Arabidopsis thaliana Protein CROWDED NUCLEI 1 (CRWN1)

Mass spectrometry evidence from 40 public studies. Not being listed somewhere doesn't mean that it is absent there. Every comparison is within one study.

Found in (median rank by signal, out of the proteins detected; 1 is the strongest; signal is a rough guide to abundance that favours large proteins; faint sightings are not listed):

seed: rank 1400 of 7800 (1 study)
cell suspension culture: rank 1600 of 4800 (1 study)
whole plant: rank 1900 of 6500 (3 studies, 1700 to 3900)
leaf: rank 1600 of 3700 (3 studies, 1300 to 1600)
root: rank 2100 of 5700 (6 studies, 1300 to 5100)
dry seed: rank 1600 of 2800 (1 study)
seedling: rank 2100 of 5000 (11 studies, middle half 1900 to 2200)
shoot: rank 1900 of 4100 (4 studies, 630 to 3400)
cultured cells: rank 1800 of 3500 (3 studies, 1100 to 1800)
leaf epidermis (Arabidopsis thaliana with Fusarium graminearum): rank 2300 of 3600 (1 study)
mature pollen: rank 2500 of 3700 (1 study)

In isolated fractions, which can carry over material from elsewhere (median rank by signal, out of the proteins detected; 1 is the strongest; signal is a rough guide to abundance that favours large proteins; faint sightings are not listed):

leaf nuclei, nuclear extract: rank 21 of 1600 (1 study)
inflorescence, nuclei-enriched extract: rank 160 of 3200 (1 study)

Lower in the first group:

imbibed (48 h) vs after-ripened seeds, monosomal fraction — seeds of Arabidopsis thaliana accession Cvi-0 — 1.8x (n=3)
lon1-1 mutant vs wild type Col-0 — 8-day-old dark-grown seedlings of Arabidopsis thaliana — 1.9x (n=3)
carbon starvation vs control with carbon — Arabidopsis thaliana Col-0 plants — 2.9x (n=4)
carbon starvation vs control with carbon, in atg5 knockout — Arabidopsis thaliana plants — 4.2x (n=4)
carbon starvation vs control with carbon, in atg7 knockout — Arabidopsis thaliana plants — 5.1x (n=4)
carbon starvation vs control with carbon, in atg8 nine-gene mutant — Arabidopsis thaliana plants — 3.2x (n=4)

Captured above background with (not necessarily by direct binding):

CASP1-TurboID vs plasma membrane TurboID (SYP122) — streptavidin pull-downs from roots of Arabidopsis thaliana seedlings fed biotin — 68x (n=3)
nuclear TurboID-YFP-NLS vs wild type, both with 50 µM biotin for 3 h — streptavidin pull-downs from 5-day-old Arabidopsis thaliana seedlings — 33x (n=3)
GBPL3-TurboID-3HA pull-down vs wild-type control pull-down — streptavidin pull-downs from biotin-treated 7-day-old Arabidopsis thaliana seedlings — 52x (n=2)
PNET1-TurboID pull-down vs wild type — streptavidin pull-downs of biotinylated proteins from 4-day-old Arabidopsis thaliana seedlings — 110x (n=2)
VRN1-FLAG line #37 IP vs IP in wild type without the transgene — anti-FLAG immunoprecipitates from crosslinked nuclei of Arabidopsis thaliana seedlings — 14x (n=2)
CRWN1-TurboID pull-down vs wild-type control — streptavidin pull-downs from one-week-old Arabidopsis thaliana seedlings — 890x (n=3)
CRWN2-TurboID pull-down vs wild-type control — streptavidin pull-downs from one-week-old Arabidopsis thaliana seedlings — quantified only in CRWN2 bait (n=3)
CRWN3-TurboID pull-down vs wild-type control — streptavidin pull-downs from one-week-old Arabidopsis thaliana seedlings — 10x (n=3)

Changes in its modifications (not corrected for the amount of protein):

S851 phosphorylation (F4HRT5): phosphate vs phosphate-starved — Arabidopsis thaliana suspension cell cultures — 2.6x lower (n=4)
S870 phosphorylation (F4HRT5): phosphate vs phosphate-starved — Arabidopsis thaliana suspension cell cultures — 2.2x lower (n=4)
S870 phosphorylation (F4HRT5): ZT12 vs ZT0 in wild type — rosettes of Arabidopsis thaliana plants — 6.2x higher (n=4)
S932 phosphorylation (F4HRT5): phosphate vs phosphate-starved — Arabidopsis thaliana suspension cell cultures — quantified only in starved (n=4)
T861 phosphorylation (F4HRT5): phosphate vs phosphate-starved — Arabidopsis thaliana suspension cell cultures — 2.1x lower (n=4)